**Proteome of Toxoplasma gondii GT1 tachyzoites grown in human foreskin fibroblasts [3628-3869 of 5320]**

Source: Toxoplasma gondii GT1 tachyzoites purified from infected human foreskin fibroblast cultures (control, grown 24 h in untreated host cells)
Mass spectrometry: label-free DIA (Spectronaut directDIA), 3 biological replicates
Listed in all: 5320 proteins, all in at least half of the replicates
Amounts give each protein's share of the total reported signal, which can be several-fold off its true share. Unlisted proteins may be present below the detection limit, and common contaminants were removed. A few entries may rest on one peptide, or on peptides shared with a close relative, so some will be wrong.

hypothetical protein (TGGT1_224740): 7.8 ppm; iron only hydrogenase large subunit, c-terminal domain-containing protein (TGGT1_242580): 7.8 ppm; kinase binding protein cgi-121 protein (TGGT1_305090): 7.8 ppm; hypothetical protein (TGGT1_220430): 7.8 ppm; hypothetical protein (TGGT1_285210): 7.8 ppm; calcium-dependent protein kinase (TGGT1_240390): 7.8 ppm; HIT zinc finger protein (TGGT1_212840): 7.8 ppm; hypothetical protein (TGGT1_309790): 7.8 ppm; hypothetical protein (TGGT1_410860): 7.8 ppm; hypothetical protein (TGGT1_316360): 7.7 ppm; hypothetical protein (TGGT1_281610): 7.7 ppm.
sugar transporter ST3 (TGGT1_201260): 7.7 ppm; hypothetical protein (TGGT1_253020): 7.7 ppm; DEAD/DEAH box helicase domain-containing protein (TGGT1_266110): 7.7 ppm; putative methylase (TGGT1_202360): 7.7 ppm; SWI2/SNF2-containing protein (TGGT1_291090): 7.7 ppm; DNA-directed RNA polymerase III POLR3C (TGGT1_224590): 7.7 ppm; hypothetical protein (TGGT1_278250): 7.7 ppm; NIMA-related protein kinase NIMA1 (TGGT1_292140): 7.7 ppm; STAS domain-containing protein (TGGT1_313020): 7.7 ppm; hypothetical protein (TGGT1_279410): 7.7 ppm; hypothetical protein (TGGT1_227270): 7.6 ppm.
zinc finger, C3HC4 type (RING finger) domain-containing protein (TGGT1_215640): 7.6 ppm; hypothetical protein (TGGT1_264140): 7.6 ppm; zinc finger (CCCH type) motif-containing protein (TGGT1_250690): 7.6 ppm; B-box zinc finger domain-containing protein (TGGT1_299190): 7.6 ppm; hypothetical protein (TGGT1_232210): 7.5 ppm; radical SAM methylthiotransferase, MiaB/RimO family protein (TGGT1_273140): 7.5 ppm; hypothetical protein (TGGT1_254800): 7.5 ppm; hypothetical protein (TGGT1_247290): 7.5 ppm; hypothetical protein (TGGT1_264010): 7.5 ppm; hypothetical protein (TGGT1_223800): 7.5 ppm; zinc finger, C3HC4 type (RING finger) domain-containing protein (TGGT1_205600): 7.5 ppm.
ferredoxin NADP+ oxidoreductase FNR (TGGT1_298990): 7.5 ppm; hypothetical protein (TGGT1_286550): 7.5 ppm; hypothetical protein (TGGT1_224700): 7.5 ppm; hypothetical protein (TGGT1_294400): 7.5 ppm; hypothetical protein (TGGT1_244300): 7.5 ppm; hypothetical protein (TGGT1_290240): 7.5 ppm; diphthamide biosynthesis protein 2-related domain-containing protein (TGGT1_261060): 7.4 ppm; putative translation elongation and release factors (gtpases) (TGGT1_223970): 7.4 ppm; rhomboid protease ROM5 (TGGT1_294690): 7.4 ppm; hypothetical protein (TGGT1_312140): 7.4 ppm; MRP family domain-containing protein (TGGT1_318590): 7.4 ppm.
putative RNA methylase (TGGT1_288580): 7.4 ppm; hypothetical protein (TGGT1_319670): 7.4 ppm; elongation factor Tu GTP binding domain-containing protein (TGGT1_278550): 7.4 ppm; zinc finger, C3HC4 type (RING finger) domain-containing protein (TGGT1_291030): 7.4 ppm; putative CMGC kinase (TGGT1_250850): 7.3 ppm; AP2 domain transcription factor AP2IV-4 (TGGT1_318470): 7.3 ppm; hypothetical protein (TGGT1_218270): 7.3 ppm; hypothetical protein (TGGT1_213388): 7.3 ppm; hypothetical protein (TGGT1_300220): 7.3 ppm; hypothetical protein (TGGT1_274180): 7.3 ppm; hypothetical protein (TGGT1_257550): 7.3 ppm.
Ulp1 protease family, C-terminal catalytic domain-containing protein (TGGT1_265190): 7.3 ppm; hypothetical protein (TGGT1_320130): 7.3 ppm; putative protoheme ferro-lyase (TGGT1_258650): 7.3 ppm; hypothetical protein (TGGT1_226270): 7.3 ppm; putative alpha-tubulin I (TGGT1_231770): 7.3 ppm; hypothetical protein (TGGT1_220520): 7.3 ppm; hypothetical protein (TGGT1_203790): 7.3 ppm; hypothetical protein (TGGT1_266260): 7.3 ppm; hypothetical protein (TGGT1_409720): 7.2 ppm; putative chaperone clp (TGGT1_302000C): 7.2 ppm; SAG-related sequence SRS46 (TGGT1_214190): 7.2 ppm.
hypothetical protein (TGGT1_234530): 7.2 ppm; hypothetical protein (TGGT1_265510): 7.2 ppm; WD domain-containing protein (TGGT1_220160): 7.2 ppm; putative transcription elongation factor 1 (TGGT1_297730): 7.2 ppm; origin recognition complex subunit 2 protein (TGGT1_245570): 7.2 ppm; AP2 domain transcription factor AP2VIII-3 (TGGT1_273660): 7.2 ppm; hypothetical protein (TGGT1_215660): 7.2 ppm; hypothetical protein (TGGT1_253490): 7.2 ppm; hypothetical protein (TGGT1_297400): 7.2 ppm; elongation factor Tu GTP binding domain-containing protein (TGGT1_222070): 7.2 ppm; regulator of chromosome condensation (RCC1) repeat-containing protein (TGGT1_280770): 7.2 ppm.
DnaJ domain-containing protein (TGGT1_214530): 7.2 ppm; hypothetical protein (TGGT1_300180): 7.2 ppm; hypothetical protein (TGGT1_292360): 7.1 ppm; hypothetical protein (TGGT1_311040): 7.1 ppm; hypothetical protein (TGGT1_223950): 7.1 ppm; 3-demethylubiquinone-9 3-O-methyltransferase (TGGT1_266850): 7.1 ppm; hypothetical protein (TGGT1_214310): 7.1 ppm; hypothetical protein (TGGT1_264970): 7.1 ppm; hypothetical protein (TGGT1_223750): 7.1 ppm; hypothetical protein (TGGT1_208990): 7.1 ppm; hypothetical protein (TGGT1_309920): 7.1 ppm.
hypothetical protein (TGGT1_297450): 7.1 ppm; hypothetical protein (TGGT1_248110): 7 ppm; hypothetical protein (TGGT1_271290): 7 ppm; hypothetical protein (TGGT1_238895): 7 ppm; hypothetical protein (TGGT1_244570): 7 ppm; hypothetical protein (TGGT1_299100): 7 ppm; serine esterase (DUF676) protein (TGGT1_271800): 7 ppm; WD domain, G-beta repeat-containing protein (TGGT1_242610): 7 ppm; hypothetical protein (TGGT1_305930): 7 ppm; putative alpha/beta hydrolase (TGGT1_262490): 7 ppm; hypothetical protein (TGGT1_209020): 7 ppm.
hypothetical protein (TGGT1_203620): 7 ppm; hypothetical protein (TGGT1_201170): 7 ppm; RIO1 family protein (TGGT1_227260): 7 ppm; WD domain, G-beta repeat-containing protein (TGGT1_268250): 7 ppm; hypothetical protein (TGGT1_233760): 7 ppm; jmjC domain-containing protein C2orf60 (TGGT1_259210): 7 ppm; ribosomal protein RPL29 (TGGT1_275330): 6.9 ppm; rhomboid protease ROM1 (TGGT1_200290): 6.9 ppm; WWE domain-containing protein (TGGT1_215440): 6.9 ppm; hypothetical protein (TGGT1_222870): 6.9 ppm; hypothetical protein (TGGT1_259610): 6.9 ppm.
myosin E (TGGT1_239560): 6.9 ppm; zinc finger, C3HC4 type (RING finger) domain-containing protein (TGGT1_236780): 6.9 ppm; EF hand domain-containing protein (TGGT1_220140): 6.9 ppm; Ras family protein (TGGT1_277840): 6.9 ppm; putative DNA repair protein RAD51 (TGGT1_272900): 6.8 ppm; hypothetical protein (TGGT1_311840): 6.8 ppm; hypothetical protein (TGGT1_270790): 6.8 ppm; putative SF-assemblin (TGGT1_218880): 6.8 ppm; ABC1 family protein (TGGT1_259115): 6.8 ppm; DNA topoisomerase domain-containing protein (TGGT1_277530): 6.8 ppm; hypothetical protein (TGGT1_259850): 6.8 ppm.
hypothetical protein (TGGT1_202740): 6.8 ppm; DHHC zinc finger domain-containing protein (TGGT1_272320): 6.8 ppm; hypothetical protein (TGGT1_231200): 6.8 ppm; zinc finger, C3HC4 type (RING finger) domain-containing protein (TGGT1_229440): 6.8 ppm; putative Ras-related protein Rab2BV (TGGT1_243450): 6.8 ppm; hypothetical protein (TGGT1_288550): 6.8 ppm; hypothetical protein (TGGT1_231980): 6.8 ppm; hypothetical protein (TGGT1_263200): 6.7 ppm; hypothetical protein (TGGT1_244600): 6.7 ppm; ABC1 family protein (TGGT1_202160): 6.7 ppm; hypothetical protein (TGGT1_301250): 6.7 ppm.
hypothetical protein (TGGT1_260390): 6.7 ppm; putative ribosomal protein S18 (TGGT1_222990): 6.7 ppm; hypothetical protein (TGGT1_259172): 6.7 ppm; hypothetical protein (TGGT1_220370): 6.7 ppm; transporter, major facilitator family protein (TGGT1_309580): 6.7 ppm; hypothetical protein (TGGT1_277260): 6.7 ppm; hypothetical protein (TGGT1_233470): 6.7 ppm; protein phosphatase 2C domain-containing protein (TGGT1_275840): 6.7 ppm; ubiquitin interaction motif domain-containing protein (TGGT1_263210): 6.7 ppm; ADP-ribosylation factor family protein (TGGT1_291800): 6.6 ppm; hypothetical protein (TGGT1_259840): 6.6 ppm.
DNA polymerase epsilon subunit B protein (TGGT1_280690): 6.6 ppm; hypothetical protein (TGGT1_258630): 6.6 ppm; SAG-related sequence SRS35B (TGGT1_280580): 6.6 ppm; hypothetical protein (TGGT1_309040): 6.6 ppm; hypothetical protein (TGGT1_222130): 6.6 ppm; putative zinc binding protein (TGGT1_226640): 6.6 ppm; peptidyl-prolyl cis-trans isomerase, FKBP-type domain-containing protein (TGGT1_258625): 6.6 ppm; hypothetical protein (TGGT1_306920): 6.6 ppm; ubiquitin fusion degradation protein UFD1AP (TGGT1_285700): 6.6 ppm; hypothetical protein (TGGT1_224730): 6.6 ppm; putative acylaminoacyl-peptidase (TGGT1_246800): 6.5 ppm.
hypothetical protein (TGGT1_272383): 6.5 ppm; hypothetical protein (TGGT1_247280): 6.5 ppm; hypothetical protein (TGGT1_285480): 6.5 ppm; Adaptin ear-binding coat-associated protein 2 (NECAP-2) isoform 2 family protein (TGGT1_263330): 6.5 ppm; hypothetical protein (TGGT1_306890): 6.5 ppm; hypothetical protein (TGGT1_271110): 6.5 ppm; hypothetical protein (TGGT1_274000): 6.5 ppm; archease family protein (TGGT1_299990): 6.5 ppm; ATP-binding cassette sub-family B member 5 (TGGT1_249820): 6.5 ppm; DAD family protein (TGGT1_305870): 6.5 ppm; SNARE associated Golgi protein (TGGT1_248870): 6.5 ppm.
DUF862 domain-containing protein (TGGT1_243210): 6.5 ppm; AP2 domain transcription factor AP2VIIa-2 (TGGT1_280460): 6.5 ppm; hypothetical protein (TGGT1_240400): 6.5 ppm; hypothetical protein (TGGT1_260580): 6.5 ppm; putative 50S ribosomal protein L23 (TGGT1_260660): 6.5 ppm; RNA methylase family UPF0020 protein (TGGT1_209580): 6.5 ppm; hypothetical protein (TGGT1_278600): 6.5 ppm; hypothetical protein (TGGT1_263760): 6.5 ppm; PPIC-type PPIASE domain-containing protein (TGGT1_228040): 6.5 ppm; putative transporter/permease protein (TGGT1_266750): 6.5 ppm; Vps54 family protein (TGGT1_295330): 6.5 ppm.
helicase (TGGT1_216950): 6.5 ppm; AP2 domain transcription factor AP2XII-2 (TGGT1_217700): 6.5 ppm; CRAL/TRIO domain-containing protein (TGGT1_269390): 6.4 ppm; dense granular protein GRA10 (TGGT1_268900): 6.4 ppm; Toxoplasma gondii family A protein (TGGT1_266340): 6.4 ppm; hypothetical protein (TGGT1_286680): 6.4 ppm; Mak16 protein (TGGT1_249950): 6.4 ppm; penicillin amidase (TGGT1_275320): 6.4 ppm; thioredoxin domain-containing protein (TGGT1_291810): 6.4 ppm; hypothetical protein (TGGT1_222310): 6.4 ppm; hypothetical protein (TGGT1_301400): 6.4 ppm.
ubiquitin-conjugating enzyme subfamily protein (TGGT1_251640): 6.4 ppm; calcium-dependent protein kinase CDPK5 (TGGT1_224950): 6.4 ppm; hypothetical protein (TGGT1_225190): 6.4 ppm; XPG N-terminal domain-containing protein (TGGT1_268560): 6.4 ppm; polynucleotide adenylyltransferase (TGGT1_210440): 6.3 ppm; hypothetical protein (TGGT1_277690): 6.3 ppm; hypothetical protein (TGGT1_226670): 6.3 ppm; folate/biopterin transporter subfamily protein (TGGT1_260220): 6.3 ppm; SPX domain-containing protein (TGGT1_248550): 6.3 ppm; transcription initiation factor TFIIIB (TGGT1_207900): 6.3 ppm; hypothetical protein (TGGT1_312470): 6.3 ppm.
hypothetical protein (TGGT1_240660): 6.3 ppm; glycosyl transferase family 8 protein (TGGT1_310400): 6.3 ppm; hypothetical protein (TGGT1_212725): 6.3 ppm; hypothetical protein (TGGT1_205300): 6.3 ppm; hypothetical protein (TGGT1_314265): 6.3 ppm; hypothetical protein (TGGT1_205680): 6.2 ppm; 3' exoribonuclease family, domain 1 domain-containing protein (TGGT1_306610): 6.2 ppm; hypothetical protein (TGGT1_292035): 6.2 ppm; protein phosphatase 2C domain-containing protein (TGGT1_237410): 6.2 ppm; hypothetical protein (TGGT1_224620): 6.2 ppm; hypothetical protein (TGGT1_313750): 6.2 ppm.
MORN repeat-containing protein (TGGT1_319880): 6.2 ppm; hypothetical protein (TGGT1_244630): 6.2 ppm; putative histone lysine methyltransferase, SET (TGGT1_276120): 6.2 ppm; hypothetical protein (TGGT1_268000): 6.2 ppm; hypothetical protein (TGGT1_244080): 6.2 ppm; hypothetical protein (TGGT1_207400): 6.2 ppm; hypothetical protein (TGGT1_211640): 6.2 ppm; tRNA (guanine-N1)-methyltransferase (TGGT1_314770): 6.2 ppm; hypothetical protein (TGGT1_284645): 6.1 ppm; hypothetical protein (TGGT1_207800): 6.1 ppm; hypothetical protein (TGGT1_280518): 6.1 ppm.
hypothetical protein (TGGT1_225820): 6.1 ppm; putative rRNA-processing protein FCF1 (TGGT1_319950): 6.1 ppm; centrin (TGGT1_247230): 6.1 ppm; hypothetical protein (TGGT1_278220): 6.1 ppm; hypothetical protein (TGGT1_315580): 6.1 ppm; hypothetical protein (TGGT1_224540A): 6.1 ppm; hypothetical protein (TGGT1_312950): 6.1 ppm; RNA pseudouridine synthase superfamily protein (TGGT1_298980): 6.1 ppm; hypothetical protein (TGGT1_309390): 6.1 ppm; putative 40S ribosomal protein S4 (TGGT1_209430): 6.1 ppm; putative protein c9orf32 (TGGT1_201720): 6.1 ppm.
Ydr279p family (RNase H2 complex component) protein (TGGT1_291900): 6.1 ppm; ATP-binding domain 1 family protein (TGGT1_213650): 6 ppm; 'chromo' (CHRromatin Organization MOdifier) domain-containing protein (TGGT1_269760): 6 ppm; zinc finger (CCCH type) motif-containing protein (TGGT1_255310): 6 ppm; DHHC zinc finger domain-containing protein (TGGT1_224310): 6 ppm; hypothetical protein (TGGT1_245530): 6 ppm; pseudouridine synthase (TGGT1_220212): 6 ppm; hypothetical protein (TGGT1_230118): 6 ppm; putative glycosyltransferase (TGGT1_315885): 6 ppm; hypothetical protein (TGGT1_224510): 6 ppm; hypothetical protein (TGGT1_255440): 6 ppm.